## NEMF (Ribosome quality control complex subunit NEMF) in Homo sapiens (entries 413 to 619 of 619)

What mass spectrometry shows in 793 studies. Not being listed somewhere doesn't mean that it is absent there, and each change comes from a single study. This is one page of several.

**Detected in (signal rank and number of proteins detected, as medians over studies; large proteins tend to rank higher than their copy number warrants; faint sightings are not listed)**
• exocrine pancreas parenchyma [no. 3100 of 5900 (1 study)]
• MOLT-4 cells [no. 3000 of 5600 (2 studies, 2500 to 3500)]
• cerebral cortex [no. 3000 of 5600 (3 studies, 2700 to 3300)]
• hippocampal graft (Homo sapiens with Mus musculus) [no. 3500 of 7600 (1 study)]
• SK-MEL-2 cells [no. 3200 of 6600 (1 study)]
• Flp-In 293 cells [no. 3500 of 7700 (1 study)]
• rectal cancer [no. 2500 of 4000 (1 study)]
• H4 neuroglioma cells [no. 2400 of 3500 (1 study)]
• Tig120 fibroblasts [no. 2400 of 3500 (1 study)]
• lung adenocarcinoma cells [no. 3400 of 7100 (2 studies, 2000 to 4800)]
• Panc 10.05 cells [no. 3000 of 5500 (1 study)]
• iPSC-derived midbrain progenitor cells [no. 3300 of 6700 (1 study)]
• HEL cells [no. 3000 of 5500 (1 study)]
• OECM-1 cells [no. 3300 of 6700 (1 study)]
• HBEC3-KT cells [no. 2800 of 4600 (1 study)]
• stem cell-derived islets [no. 2800 of 4700 (1 study)]
• MelJuSo cells [no. 3300 of 6700 (1 study)]
• blood platelets [no. 2600 of 4100 (1 study)]
• HCCLM3 cells [no. 3100 of 5800 (1 study)]
• NBL-S cells [no. 2600 of 3900 (1 study)]
• medulloblastoma [no. 3600 of 7700 (2 studies, 2700 to 4500)]
• brainstem [no. 2600 of 4000 (1 study)]
• T cells [no. 2800 of 4400 (5 studies, 1100 to 3300)]
• CD8+ CAR-T cells [no. 3300 of 6400 (1 study)]
• LPS141 cells [no. 3400 of 6600 (1 study)]
• naive pluripotent stem cells [no. 2700 of 4300 (1 study)]
• iPSC-derived cardiomyocytes [no. 3300 of 6400 (4 studies, 3100 to 3500)]
• WaGa cells (Homo sapiens with Merkel cell polyomavirus) [no. 2700 of 4200 (1 study)]
• Ewing sarcoma cells [no. 3600 of 7300 (1 study)]
• monocyte-derived mature dendritic cells (Homo sapiens with Human alphaherpesvirus 1) [no. 2600 of 3900 (1 study)]
• differentiated neural progenitor cells [no. 3200 of 5900 (1 study)]
• monocyte-derived mature dendritic cells [no. 2600 of 3900 (1 study)]
• breast [no. 3400 of 6600 (2 studies, 2100 to 4700)]
• substantia nigra [no. 3000 of 5000 (2 studies, 2900 to 3100)]
• COR-L24 cells [no. 3900 of 8500 (1 study)]
• lung [no. 3600 of 7300 (4 studies, 1700 to 4400)]
• A-498 cells [no. 3600 of 7400 (1 study)]
• colorectal adenoma [no. 3000 of 5200 (2 studies, 2900 to 3100)]
• JHOC-5 cells [no. 3500 of 6900 (2 studies, 2500 to 4500)]
• hippocampus [no. 3000 of 5000 (2 studies, 2700 to 3300)]
• OE33 cells [no. 3100 of 5500 (1 study)]
• H4 cells [no. 3000 of 5100 (1 study)]
• patient-derived tumoroids [no. 3500 of 6600 (1 study)]
• A375R cells [no. 3200 of 5600 (1 study)]
• bronchial epithelial cells (Homo sapiens with Severe acute respiratory syndrome-related coronavirus) [no. 3100 of 5400 (1 study)]
• urinary bladder [no. 2900 of 4600 (1 study)]
• IMR-90 cells [no. 3700 of 7500 (1 study)]
• mature monocyte-derived dendritic cells (Homo sapiens with human herpesvirus 2) [no. 2700 of 3800 (1 study)]
• skin [no. 2900 of 4700 (4 studies, 2400 to 3600)]
• MUTZ-3 cells [no. 2800 of 4200 (1 study)]
• enteroids [no. 3400 of 6300 (1 study)]
• coronary artery endothelial cells [no. 3000 of 4800 (1 study)]
• articular chondrocytes [no. 3700 of 7200 (1 study)]
• OPM-2 cells [no. 3900 of 8100 (1 study)]
• CA1 region of hippocampus [no. 3200 of 5300 (1 study)]
• U251 cells [no. 3600 of 6600 (2 studies, 3000 to 4100)]
• oral squamous cell carcinoma [no. 3000 of 4600 (1 study)]
• colon [no. 2900 of 4400 (3 studies, 2300 to 4100)]
• patient-derived glioblastoma cells [no. 2900 of 4100 (1 study)]
• cardiac organoids [no. 3600 of 6600 (1 study)]
• anterior lens capsule [no. 3300 of 5500 (1 study)]
• HEK293 Flp-In cells [no. 4200 of 8400 (1 study)]
• EBC-1 cells [no. 3800 of 7100 (1 study)]
• blood neutrophils [no. 3200 of 5000 (1 study)]
• LP-1 cells [no. 4100 of 8100 (1 study)]
• LM3 cells [no. 3300 of 5300 (1 study)]
• SNU-423 cells [no. 3700 of 6600 (1 study)]
• colorectal tumor [no. 4600 of 10000 (1 study)]
• HepAD38 cells [no. 3000 of 4400 (1 study)]
• HEK293A cells [no. 3100 of 4400 (1 study)]
• bronchoalveolar lavage fluid [no. 3100 of 4600 (1 study)]
• DKFZ-BT40 cells [no. 3500 of 5600 (1 study)]
• MEG-01 cells [no. 4000 of 7300 (2 studies, 3100 to 4900)]
• mobilized peripheral blood CD34+ cells [no. 4200 of 8300 (1 study)]
• Hep3B2.1-7 cells [no. 3800 of 6600 (1 study)]
• skin tumor [no. 3800 of 6500 (1 study)]
• brain [no. 3600 of 5700 (2 studies, 2900 to 4200)]
• NT2-D1 cells [no. 3300 of 4800 (1 study)]
• HMC3 cells [no. 4300 of 8200 (1 study)]
• transplanted colon organoids [no. 3300 of 4700 (1 study)]
• peripheral blood leukemia cells [no. 3600 of 5600 (3 studies, 3200 to 3600)]
• iPSC-derived midbrain dopaminergic neurons [no. 3900 of 6800 (2 studies, 3900 to 4000)]
• skin organoid epidermis [no. 4000 of 7100 (1 study)]
• induced hepatocytes [no. 3700 of 5900 (1 study)]
• myotubes [no. 3400 of 4800 (1 study)]
• kidney tubules [no. 3400 of 5000 (1 study)]
• memory T cells [no. 3600 of 5500 (1 study)]
• peripheral blood AML blasts [no. 3600 of 5500 (1 study)]
• colon mucosa [no. 3400 of 4900 (1 study)]
• leukemic stem/progenitor cells [no. 4300 of 7800 (1 study)]
• HMy2.C1R cells [no. 4400 of 7700 (1 study)]
• jejunal enteroids [no. 4100 of 6700 (1 study)]
• vertebra [no. 3800 of 5700 (1 study)]
• A549-ACE2 cells (Homo sapiens with Severe acute respiratory syndrome-related coronavirus) [no. 3800 of 5700 (1 study)]
• naive T cells [no. 3700 of 5400 (1 study)]
• intestinal organoid monolayers (Homo sapiens with microbial community) [no. 4000 of 6300 (1 study)]
• left ventricle [no. 4200 of 6700 (2 studies, 4000 to 4300)]
• kidney cortex [no. 4000 of 6200 (1 study)]
• liver metastasis [no. 4300 of 7000 (1 study)]
• prostate cancer organoids [no. 4400 of 7100 (1 study)]
• LS174T cells [no. 4100 of 6000 (1 study)]
• thoracic aorta [no. 4400 of 6800 (1 study)]
• AC16 cells [no. 4400 of 6500 (2 studies, 4300 to 4500)]
• CD4+ T cells [no. 4900 of 7700 (2 studies, 4400 to 5300)]

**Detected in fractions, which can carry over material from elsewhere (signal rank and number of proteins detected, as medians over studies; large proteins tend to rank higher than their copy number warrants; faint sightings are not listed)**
• Huh7 cells, cytoplasm [no. 650 of 5700 (1 study)]
• HBEC34-KT cells, culture medium [no. 650 of 5000 (1 study)]
• fibroblasts, cytosol [no. 910 of 6100 (1 study)]
• fibroblasts, organelles [no. 1000 of 6700 (1 study)]
• fibroblasts, cytosol (Homo sapiens with Murine respirovirus) [no. 970 of 5900 (1 study)]
• fibroblasts, organelles (Homo sapiens with Murine respirovirus) [no. 1100 of 6700 (1 study)]
• K562 cells, NP-40-soluble fraction [no. 1100 of 5400 (1 study)]
• PC-3 cells, membranes [no. 1100 of 4600 (1 study)]
• angular gyrus, sarkosyl-insoluble fraction [no. 1500 of 7500 (1 study)]
• engineered vascular tissue, ECM-enriched extract (guanidine) [no. 1500 of 7800 (1 study)]
• HEK293F cells, cytoplasm [no. 1400 of 5700 (1 study)]
• BLaER1 cells, chromatin [no. 1200 of 4800 (1 study)]

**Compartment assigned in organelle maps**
• cytosol, including cytoskeleton [HCC827 cells]
• proteasome [A549 cells]

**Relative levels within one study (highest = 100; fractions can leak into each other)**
• RKO cells 100, induced pluripotent stem cells 61, HT-29 cells 50
• SET-2 cells 100, THP-1 cells 99, UT-7 cells 97, KG-1a cells 95, down to SKM-1 cells 49
• SK-N-AS cells 100, HEK293T cells 71, CAL-33 cells 70, Jurkat cells 47
• SNU-182 cells 100, SNU-387 cells 84, PLC/PRF/5 cells 70, PH5CH hepatocytes 69, down to Hep3B cells 40
• NCI-H2030 cells 100, MCF7 cells 58, BLM cells 55, NCI-H1975 cells 48, down to Jurkat cells 25
• SW1990 cells 100, MIA PaCa-2 cells 64, HPAC cells 40, AsPC-1 cells 37, down to Panc 10.05 cells 31
• SNU-182 cells 100, PH5CH-LTm cells 94, PH5CM-LTb1 cells 94, SNU-387 cells 83, down to Hep3B cells 40
• A2780 cells 100, IGROV1 cells 82, NIH:OVCAR-3 cells 75, ES-2 cells 72, down to KURAMOCHI cells 43
• fractions of HEK293T cells: whole 100, microsomes 62, REEP5-positive ER membrane vesicles 44
• fractions of MDA-MB-231 cells: small extracellular vesicles 100, blebbisomes 53, motile vesicles 47, large extracellular vesicles 23

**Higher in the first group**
• human 22Rv1 prostate cancer cells vs human RWPE-1 benign prostate epithelial cells | 22Rv1 prostate cancer cells vs benign RWPE-1 cells, both in MEM | 1.7× (n=3)
• BRAF-inhibitor-resistant human A375R melanoma cells selected with PLX4032 | CR-1-31-B (10 nM, 36 h) vs DMSO | 1.5× (n=4)
• primary B cells isolated from human peripheral blood and cultured | EBV infection (4 days) vs uninfected | 1.3× (n=3)
• primary B cells isolated from human peripheral blood and cultured | EBV infection (7 days) vs uninfected | 1.4× (n=3)
• human Calu-3 cells | SARS-CoV-2 infection (24 h) vs mock | 1.4× (n=3)
• human iPSC-derived endothelial cells vs human induced pluripotent stem cells | iPSC-derived endothelial cells (day 21) vs undifferentiated iPSCs | 1.9× (n=3)
• human Ff-I01 iPSCs differentiated into hepatocyte-like cells in 2D culture | day 4 of differentiation vs day 0 iPSCs | 1.6× (n=2)
• human K562 cells | 10-fold excess cysteine vs complete medium (24 h) | 1.6× (n=4)
• formalin-fixed paraffin-embedded liver tissue from patients with hepatocellular carcinoma | lymphocyte-rich hepatocellular carcinoma vs adjacent normal tissue | 2× (n=13)
• human LNCaP prostate cancer cells vs human RWPE-1 benign prostate epithelial cells | LNCaP prostate cancer cells vs benign RWPE-1 cells, both in MEM | 2.1× (n=3)
• human MCF7 breast cancer cells | STARD7 shRNA knockdown vs control shRNA | 1.8× (n=3)
• human PC-3 prostate cancer cells | long-term zinc treatment vs untreated | 1.5× (n=3)
• human PC3 prostate cancer cells vs human RWPE-1 benign prostate epithelial cells | PC3 prostate cancer cells vs benign RWPE-1 cells, both in MEM | 2.6× (n=3)
• tissue-engineered human veins | reconditioning with whole blood vs decellularized | 1.4× (n=15)

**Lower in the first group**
• human 22Rv1 prostate cancer cells | PeS-9 (4 µM, 4 h) vs DMSO vehicle | 1.7× (n=3)
• human BT-549 breast cancer cells vs human MCF-10A breast epithelial cells | BT-549 triple-negative breast cancer cells vs non-tumorigenic MCF-10A cells | 1.6× (n=9)
• 10-week cortical organoids differentiated from human induced pluripotent stem cells vs human induced pluripotent stem cells (UCLiOO017-A-1 line) | cortical organoids (IDMA medium) vs undifferentiated iPSCs | 1.7× (n=3)
• 10-week cortical organoids differentiated from human induced pluripotent stem cells vs human induced pluripotent stem cells (UCLiOO017-A-1 line) | cortical organoids (BrainPhys medium) vs undifferentiated iPSCs | 1.9× (n=3)
• human HCCLM3 hepatocellular carcinoma cells | TGFB1 (10 ng/mL, 48 h) vs untreated | 1.6× (n=3)
• human HCT116 colorectal cancer cells | CSC-enriched spheroids in serum-free 3D culture vs adherent parental cells in serum-containing medium | 2.6× (n=3)
• human HEK-293 cells with a doxycycline-inducible GFP-TDP-43 wild type transgene | doxycycline induction of GFP-TDP-43 wild type vs uninduced | 1.7× (n=4)
• human HEK293T cells | cysteine-free medium vs complete medium (24 h) | 1.6× (n=4)
• human HEK293T cells | MG132 vs DMSO in cysteine-free medium | 1.7× (n=4)
• human HEK293T cells | MLN4924 vs DMSO in cysteine-free medium | 1.6× (n=4)
• human HFF-1 foreskin fibroblasts | HCMV infection (72 h) vs mock, in wild-type cells | 2.2× (n=4)
• human HFF-1 foreskin fibroblasts | HCMV infection (48 h) vs mock, in ZAP knockout cells | 1.6× (n=4)
• human HFF-1 foreskin fibroblasts | HCMV infection (72 h) vs mock, in ZAP knockout cells | 1.9× (n=4)
• H9 human embryonic stem cells differentiating into induced neurons by NGN2 induction | day 1 vs day 0 of neuronal differentiation | 1.3× (n=2)
• H9 human embryonic stem cells differentiating into induced neurons by NGN2 induction | day 2 vs day 0 of neuronal differentiation | 1.4× (n=2)
• H9 human embryonic stem cells differentiating into induced neurons by NGN2 induction | day 8 vs day 0 of neuronal differentiation | 2.3× (n=2)
• H9 human embryonic stem cells differentiating into induced neurons by NGN2 induction | day 10 vs day 0 of neuronal differentiation | 2.1× (n=2)
• H9 human embryonic stem cells differentiating into induced neurons by NGN2 induction | day 12 vs day 0 of neuronal differentiation | 1.4× (n=2)
• human NGN3-inducible iPSC-derived neurons (NGN3m line) differentiated in culture | day 5 vs day 3 of doxycycline-induced NGN3 differentiation | 1.8× (n=3)
• human K562 cells with SNORD127 gene inactivated | PMA vs untreated, in SNORD127-inactivated cells | 1.6× (n=3)
• human K562 chronic myeloid leukemia cells and their imatinib-resistant derivative ImR | imatinib-resistant ImR vs parental K562, both drug-free | 1.3× (n=4)
• hSYN1::dTomato-positive cells FACS-sorted from telencephalic organoids grown from human H9 dual reporter stem cells | day 120 vs day 40 in hSYN1::dTomato+ neurons | 1.3× (n=3)
• human PaTu-8902 pancreatic cancer cells | 500 nM brequinar (7 days) vs DMSO | 1.6× (n=3)
• human PaTu-8902 pancreatic cancer cells | 5 uM brequinar (7 days) vs DMSO | 1.5× (n=3)
• single human PC3 prostate cancer cells | cisplatin-induced drug-resistant cells vs parental | 1.9× (n=72)

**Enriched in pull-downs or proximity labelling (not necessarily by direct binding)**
• anti-IGF2BP3 or control IgG immunoprecipitates from human HCT116 cells | anti-IGF2BP3 pull-down vs control IgG, tunicamycin | quantified only in IGF2BP3 tunicamycin (n=3)
• anti-GFP pull-downs from human HEK293 cells expressing ZCCHC4-GFP vs anti-GFP pull-downs from human HEK293 cells expressing GFP | ZCCHC4-GFP pull-down vs GFP alone | quantified only in ZCCHC4-GFP (n=6)
• StrepTactin pull-downs from human HEK293 Flp-In T-REx cells | G73,74A FUBI-eS30-StHA pull-down vs HASt-GFP pull-down | quantified only in G73,74A mutant (n=3)
• StrepTactin pull-downs from human HEK293 Flp-In T-REx cells | G74V FUBI-eS30-StHA pull-down vs HASt-GFP pull-down | quantified only in G74V mutant (n=3)
• anti-FLAG pull-downs from human HEK293T cells | RPL19-9xFLAG pull-down vs parental HEK293T pull-down | quantified only in RPL19 bait (n=4)
• anti-FLAG pull-downs from human HEK293T cells | RPL28-9xFLAG pull-down vs parental HEK293T pull-down | quantified only in RPL28 bait (n=4)
• GFP-Trap pull-downs from human hTERT-RPE1 cells stably expressing GFP-WDFY2 vs GFP-Trap pull-downs from human hTERT-RPE1 cells stably expressing GFP | GFP-WDFY2 pull-down vs GFP alone | quantified only in GFP-WDFY2 (n=3)
• RNA pull-downs from differentiated primary human skeletal muscle myotubes | TMEM9B-AS1 RNA pull-down vs negative control RNA pull-down | quantified only in TMEM9B-AS1 RNA (n=3)
• RIME pull-downs from human OCI-Ly7 lymphoma cells | anti-BCOR pull-down vs rabbit IgG, DMSO-treated cells | 2.4× (n=4)
• nucleic acid affinity pull-downs from lysates of human THP-1 cells | poly(I:C) vs poly(C) | 9.7× (n=4)

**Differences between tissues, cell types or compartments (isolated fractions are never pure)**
• Homo sapiens CD4+ T cells | nucleus vs cytosol, resting cells | 2.7× lower (n=3)
• Homo sapiens CD4+ T cells | membrane/organelle fraction vs cytosol, resting cells | 2× lower (n=3)
• Homo sapiens | fibroblasts vs iPSCs | 1.7× higher (n=3)
• Homo sapiens | foreskin fibroblasts vs H9 embryonic stem cells | 1.3× higher (n=3)
• Homo sapiens | foreskin fibroblasts vs HS980 embryonic stem cells | 1.4× higher (n=3)
• Homo sapiens HEK293F cells | nuclear fraction vs cytoplasmic fraction | 6.7× lower (n=4)
• human HEK293T cells expressing cleavable epitope-tagged REEP5 | microsomes vs cell lysate | 1.6× lower (n=3)
• human HEK293T cells expressing cleavable epitope-tagged SEC61b | microsomes vs cell lysate | 1.5× lower (n=3)
• Homo sapiens | HUVECs vs iPSCs | 1.9× higher (n=3)
• extracellular vesicles from human MDA-MB-231 breast cancer cells | MoVes vs small EVs | 2× lower (n=3)
• Homo sapiens | RKO cells vs iPSCs | 1.6× higher (n=3)

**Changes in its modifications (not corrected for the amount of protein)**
• K496 acetylation (O60524): human JJN3 multiple myeloma cells | KANSL2 knockout vs wild type | 1.5× lower (n=4)
• S417 phosphorylation (O60524): washed blood platelets from healthy adult volunteers | CRP-XL (10 µg/ml, 5 min) vs resting | 1.6× lower (n=5)
• S417 phosphorylation (O60524): human retinal pigment epithelial cells | okadaic acid vs untreated | 1.4× lower (n=3)
• S747 and/or S748 phosphorylation (O60524): human Jurkat T cells | activation for 6 h vs unstimulated | 1.6× lower (n=3)
• S798 phosphorylation (O60524): human retinal pigment epithelial cells | USP7 inhibitor (2 h) vs untreated | 1.6× higher (n=3)
• S798 phosphorylation (O60524): human retinal pigment epithelial cells | USP7 inhibitor (4 h) vs untreated | 1.7× higher (n=2)
• S798 phosphorylation (O60524): human retinal pigment epithelial cells | okadaic acid vs untreated | 2.7× higher (n=3)
• S798 phosphorylation (O60524): CMAS knockout THP-1 macrophages stimulated with LPS | lipid-tethered Siglec-9 glycopolypeptide vs vehicle, both with LPS for 5 min | 1.8× higher (n=3)
• S805 phosphorylation (O60524): human PANC-1 pancreatic carcinoma cells | vvDD-IL2 vaccinia virus infection vs mock | 3.1× higher (n=4)
• S831 phosphorylation (O60524): human BL-2 Burkitt lymphoma cells | 30 min anti-IgM stimulation vs unstimulated, both with DMSO solvent | 2.6× higher (n=2)
• S831 phosphorylation (O60524): human cardiac myocytes (HCM) in culture | 10% serum (10 min) vs untreated | 2× higher (n=4)
• S831 phosphorylation (O60524): human DLD-1 cells | 10% serum (10 min) vs untreated | 1.9× higher (n=4)
• S831 phosphorylation (O60524): human NCI-H358 lung cancer cells | MRTX1257 (24 h) vs DMSO | 1.8× lower (n=4)
• S831 phosphorylation (O60524): human NCI-H358 lung cancer cells | MRTX1257 (72 h) vs DMSO | 1.5× lower (n=4)
• S831 phosphorylation (O60524): human HaCaT cells | 10% serum (10 min) vs untreated | 3.2× higher (n=4)
• S831 phosphorylation (O60524): human retinal pigment epithelial cells | okadaic acid vs untreated | 3.1× higher (n=3)
• S831 phosphorylation (O60524): human RPE1 epithelial cells | DYRK1B-SFB overexpression (doxycycline, 36 h) vs DYRK1B control line | 1.4× higher (n=2)
• S831 phosphorylation (O60524): human SW-480 colorectal adenocarcinoma cells | LB-100 (4 µM, 12 h) vs untreated | 7.8× higher (n=4)
• S831 phosphorylation (O60524): human WM239a melanoma cells stably expressing BRAF V600E | trametinib (1 µM, 2 h) vs DMSO | 3.7× lower (n=4)